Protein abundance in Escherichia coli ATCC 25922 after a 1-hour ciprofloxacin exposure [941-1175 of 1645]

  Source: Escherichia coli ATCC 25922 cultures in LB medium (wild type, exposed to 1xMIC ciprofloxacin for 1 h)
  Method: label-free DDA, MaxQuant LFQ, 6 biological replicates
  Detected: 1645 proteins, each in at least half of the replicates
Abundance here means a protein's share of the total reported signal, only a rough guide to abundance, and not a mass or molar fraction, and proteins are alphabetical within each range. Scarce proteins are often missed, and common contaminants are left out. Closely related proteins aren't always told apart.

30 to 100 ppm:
  amiA N-acetylmuramoyl-L-alanine amidase AmiA
  ampH D-alanyl-D-alanine-carboxypeptidase/endopeptidase AmpH
  arcB Aerobic respiration two-component sensor histidine kinase ArcB
  argG Argininosuccinate synthase
  argR Transcriptional regulator ArgR
  arnB UDP-4-amino-4-deoxy-L-arabinose aminotransferase
  arnC Undecaprenyl-phosphate 4-deoxy-4-formamido-L-arabinose transferase
  aroD Type I 3-dehydroquinate dehydratase
  aroH 3-deoxy-7-phosphoheptulonate synthase AroH
  asmA Outer membrane assembly protein AsmA
  avtA Valine--pyruvate transaminase
  bcsE Cellulose biosynthesis protein BcsE
  bcsZ Cellulase
  bhsA Multiple stress resistance protein BhsA
  bolA Transcriptional regulator BolA
  btuF Vitamin B12 ABC transporter substrate-binding protein BtuF
  citE Citrate (Pro-3S)-lyase subunit beta
  cmoB tRNA 5-methoxyuridine(34)/uridine 5-oxyacetic acid(34) synthase CmoB
  coaA Type I pantothenate kinase
  coaD Pantetheine-phosphate adenylyltransferase
  cobB NAD-dependent protein deacylase
  cra Catabolite repressor/activator
  creA Protein CreA
  csdE Cysteine desulfurase sulfur acceptor subunit CsdE
  cutC Copper homeostasis protein CutC
  cycA D-serine/D-alanine/glycine transporter
  cydC Cysteine/glutathione ABC transporter ATP-binding protein/permease CydC
  cydD Cysteine/glutathione ABC transporter permease/ATP-binding protein CydD
  cysE Serine O-acetyltransferase
  cysQ 3(2),5-bisphosphate nucleotidase CysQ
  dauA C4-dicarboxylic acid transporter DauA
  dhaK Dihydroxyacetone kinase subunit DhaK
  dmsD Tat proofreading chaperone DmsD
  dnaG DNA primase
  dusB tRNA dihydrouridine synthase DusB
  edd Phosphogluconate dehydratase
  efeB Deferrochelatase/peroxidase EfeB
  emtA Membrane-bound lytic murein transglycosylase EmtA
  entB Enterobactin biosynthesis bifunctional isochorismatase/aryl carrier protein EntB
  eptA Phosphoethanolamine transferase EptA
  fadR Fatty acid metabolism transcriptional regulator FadR
  FAZ83_00115 Oxalyl-CoA decarboxylase
  FAZ83_01035 Histidine phosphatase family protein
  FAZ83_01050 Nicotinamide mononucleotide deamidase-related protein YfaY
  FAZ83_01140 Bifunctional 3-demethylubiquinone 3-O-methyltransferase/2-octaprenyl-6-hydroxy phenol methylase
  FAZ83_01265 Periplasmic nitrate reductase subunit alpha
  FAZ83_01420 GTP-binding protein
  FAZ83_01905 VOC family protein
  FAZ83_02090 DUF2511 domain-containing protein
  FAZ83_02115 MCE family protein
  FAZ83_02125 GAF domain-containing protein
  FAZ83_02235 YoaH family protein
  FAZ83_02510 Sulfurtransferase
  FAZ83_02690 DUF481 domain-containing protein
  FAZ83_02750 Glutathione peroxidase
  FAZ83_02940 Aldehyde ferredoxin oxidoreductase
  FAZ83_03000 Cyclopropane fatty acyl phospholipid synthase
  FAZ83_03075 Aldo/keto reductase family oxidoreductase
  FAZ83_03195 Oxidoreductase
  FAZ83_03930 YgiQ family radical SAM protein
  FAZ83_04120 SH3 domain-containing protein
  FAZ83_04205 PadR family transcriptional regulator
  FAZ83_04595 N-acetyltransferase
  FAZ83_05025 Ribonuclease G
  FAZ83_05255 HAAAP family serine/threonine permease
  FAZ83_05415 Pitrilysin
  FAZ83_06220 Ornithine decarboxylase
  FAZ83_06440 Methionine ABC transporter
  FAZ83_06610 DUF3461 family protein
  FAZ83_06790 ABC transporter ATP-binding protein
  FAZ83_07505 Neutral zinc metallopeptidase
  FAZ83_08305 Uracil-DNA glycosylase
  FAZ83_08465 Sigma factor-binding protein Crl
  FAZ83_08565 DUF1440 domain-containing protein
  FAZ83_08635 Alpha/beta hydrolase
  FAZ83_09315 Quinone oxidoreductase
  FAZ83_09460 Formate dehydrogenase subunit alpha
  FAZ83_09575 PhnA family protein
  FAZ83_09900 Asparagine synthase B
  FAZ83_10845 HTH-type transcriptional regulator GntR
  FAZ83_10930 DeoR/GlpR family transcriptional regulator
  FAZ83_11470 TonB-dependent hemoglobin/transferrin/lactoferrin family receptor
  FAZ83_12020 Addiction module toxin, GnsA/GnsB family
  FAZ83_12365 Protein YcaR
  FAZ83_12485 Replication-associated recombination protein A
  FAZ83_12985 DUF2501 domain-containing protein
  FAZ83_13660 Cold shock protein YdfK
  FAZ83_13810 Tagaturonate reductase
  FAZ83_14250 UDP-N-acetylglucosamine 2-epimerase (Non-hydrolyzing)
  FAZ83_14865 Lipoprotein
  FAZ83_15120 NAD(P)-dependent oxidoreductase
  FAZ83_15415 Transcriptional regulator MntR
  FAZ83_15760 Sulfate adenylyltransferase subunit 2
  FAZ83_15950 Gamma-glutamylcyclotransferase
  FAZ83_16955 Ferrochelatase
  FAZ83_17625 Nif3-like dinuclear metal center hexameric protein
  FAZ83_18630 6-N-hydroxylaminopurine resistance protein
  FAZ83_18770 Tetratricopeptide repeat-containing protein
  FAZ83_18930 D-amino acid dehydrogenase
  FAZ83_19270 UDP-galactose--(Galactosyl) LPS alpha1,2-galactosyltransferase
  FAZ83_20090 DeoR/GlpR transcriptional regulator
  FAZ83_20890 Thymidine kinase
  FAZ83_21500 HTH-type transcriptional repressor NsrR
  FAZ83_21855 Nitrogen regulation protein NR(I)
  FAZ83_22155 DUF21 domain-containing protein
  FAZ83_23660 LexA regulated protein
  FAZ83_24130 Metal-dependent hydrolase
  FAZ83_24385 YmgD family protein
  FAZ83_25490 YciK family oxidoreductase
  FAZ83_25515 Serine/threonine protein kinase
  feoA Ferrous iron transporter A
  fepE LPS O-antigen length regulator
  fliM Flagellar motor switch protein FliM
  ftsN Cell division protein FtsN
  ftsP Cell division protein FtsP
  ftsX Cell division protein FtsX
  fumC Class II fumarate hydratase
  galT Galactose-1-phosphate uridylyltransferase
  glgA Glycogen synthase GlgA
  glgC Glucose-1-phosphate adenylyltransferase
  glpA Anaerobic glycerol-3-phosphate dehydrogenase subunit A
  gltB Glutamate synthase large subunit
  gpmB Phosphoglycerate mutase GpmB
  grxB Glutaredoxin 2
  gudD Glucarate dehydratase
  gutQ Arabinose-5-phosphate isomerase GutQ
  hdhA 7-alpha-hydroxysteroid dehydrogenase
  hemG Menaquinone-dependent protoporphyrinogen IX dehydrogenase
  hisA 1-(5-phosphoribosyl)-5-[(5-phosphoribosylamino)methylideneamino]imidazole-4-carboxamide isomerase
  hscB Co-chaperone HscB
  htpX Protease HtpX
  hxpA Hexitol phosphatase HpxA
  hypB Hydrogenase nickel incorporation protein HypB
  ibaG BolA family iron metabolism protein IbaG
  ibpA Heat shock chaperone IbpA
  iclR Glyoxylate bypass operon transcriptional repressor IclR
  ilvD Dihydroxy-acid dehydratase
  iscX Fe-S cluster assembly protein IscX
  ispC 1-deoxy-D-xylulose-5-phosphate reductoisomerase
  lamB Maltoporin LamB
  lipB Lipoyl(Octanoyl) transferase LipB
  lldD Quinone-dependent L-lactate dehydrogenase
  lnt Apolipoprotein N-acyltransferase
  lolD Lipoprotein-releasing ABC transporter ATP-binding protein LolD
  lolE Lipoprotein-releasing ABC transporter permease subunit LolE
  lpxB Lipid-A-disaccharide synthase
  lpxC UDP-3-O-acyl-N-acetylglucosamine deacetylase
  ltaE Low-specificity L-threonine aldolase
  malM Maltose operon protein MalM
  metJ Met regulon transcriptional regulator MetJ
  metN Methionine ABC transporter ATP-binding protein MetN
  mgsA Methylglyoxal synthase
  miaA tRNA (Adenosine(37)-N6)-dimethylallyltransferase MiaA
  minC Septum site-determining protein MinC
  moaC Cyclic pyranopterin monophosphate synthase MoaC
  moaE Molybdopterin synthase catalytic subunit MoaE
  modE Molybdenum-dependent transcriptional regulator
  moeB Molybdopterin-synthase adenylyltransferase MoeB
  msbB Lauroyl-Kdo(2)-lipid IV(A) myristoyltransferase
  mscL Large-conductance mechanosensitive channel protein MscL
  mscM Miniconductance mechanosensitive channel MscM
  murB UDP-N-acetylmuramate dehydrogenase
  murI Glutamate racemase
  nagC DNA-binding transcriptional regulator NagC
  nanR Transcriptional regulator NanR
  nlpI Lipoprotein NlpI
  nudJ Phosphatase NudJ
  nuoA NADH-quinone oxidoreductase subunit NuoA
  opgB Phosphatidylglycerol--membrane-oligosaccharide glycerophosphotransferase
  oppD Murein tripeptide/oligopeptide ABC transporter ATP binding protein OppD
  panD Aspartate 1-decarboxylase
  pdxK Pyridoxine/pyridoxal/pyridoxamine kinase
  phoU Phosphate signaling complex protein PhoU
  pmrB Two-component system sensor histidine kinase PmrB
  pncB Nicotinate phosphoribosyltransferase
  pncC Nicotinamide-nucleotide amidase
  ppx Exopolyphosphatase
  proP Glycine betaine/L-proline transporter ProP
  pstB Phosphate ABC transporter ATP-binding protein PstB
  ptsP Phosphoenolpyruvate--protein phosphotransferase
  purH Bifunctional phosphoribosylaminoimidazolecarboxamide formyltransferase/IMP cyclohydrolase
  putA Trifunctional transcriptional regulator/proline dehydrogenase/L-glutamate gamma-semialdehyde dehydrogenase
  pyrB Aspartate carbamoyltransferase
  pyrC Dihydroorotase
  qorB NAD(P)H:quinone oxidoreductase
  radA DNA repair protein RadA
  ravA
  rcnB Ni(II)/Co(II) efflux transporter accessory subunit RcnB
  recJ Single-stranded-DNA-specific exonuclease RecJ
  rfaH Transcription/translation regulatory transformer protein RfaH
  rfaQ Lipopolysaccharide core heptosyltransferase RfaQ
  rffM Lipopolysaccharide N-acetylmannosaminouronosyltransferase
  ribD Bifunctional diaminohydroxyphosphoribosylaminopyrimidine deaminase/5-amino-6-(5-phosphoribosylamino)uracil reductase RibD
  rlmA 23S rRNA (Guanine(745)-N(1))-methyltransferase
  rnpA Ribonuclease P protein component
  rseB Sigma-E factor regulatory protein RseB
  rseP Sigma E protease regulator RseP
  rsmB 16S rRNA (Cytosine(967)-C(5))-methyltransferase RsmB
  rsmE 16S rRNA (Uracil(1498)-N(3))-methyltransferase
  rstA Two-component system response regulator RstA
  sbcB Exodeoxyribonuclease I
  sseB Enhanced serine sensitivity protein SseB
  tamA Autotransporter assembly complex protein TamA
  tdcB Bifunctional threonine ammonia-lyase/L-serine ammonia-lyase TdcB
  tdcD Propionate kinase
  tesB Acyl-CoA thioesterase II
  thiB Thiamine ABC transporter substrate binding subunit
  trmD tRNA (Guanosine(37)-N1)-methyltransferase TrmD
  trpA Tryptophan synthase alpha chain
  trpB Tryptophan synthase subunit beta
  ubiB Ubiquinone biosynthesis regulatory protein kinase UbiB
  ubiI FAD-dependent 2-octaprenylphenol hydroxylase
  ubiJ Ubiquinone biosynthesis protein UbiJ
  uspF Universal stress protein UspF
  uxuA Mannonate dehydratase
  wecC UDP-N-acetyl-D-mannosamine dehydrogenase
  wrbA NAD(P)H:quinone oxidoreductase
  xseB Exodeoxyribonuclease VII small subunit
  yajL Protein deglycase YajL
  ybiV Sugar-phosphatase YbiV
  ycbX 6-N-hydroxylaminopurine resistance protein YcbX
  yceG Endolytic murein transglycosylase
  yciA Acyl-CoA thioester hydrolase YciA
  ydcY DUF2526 domain-containing protein
  ydgT Transcription modulator YdgT
  yeaK Mischarged aminoacyl-tRNA deacylase
  ygaP Thiosulfate sulfurtransferase YgaP
  ygfB UPF0149 family protein YgfB
  yieF NAD(P)H-dependent chromate oxidoreductase YieF
  yigB 5-amino-6-(5-phospho-D-ribitylamino)uracil phosphatase YigB
  yqaB Fructose-1-phosphate/6-phosphogluconate phosphatase
  yqfB UPF0267 protein YqfB
  ytfE Iron-sulfur cluster repair protein YtfE
  znuA Zinc ABC transporter substrate-binding protein ZnuA
  zur Zinc uptake transcriptional repressor Zur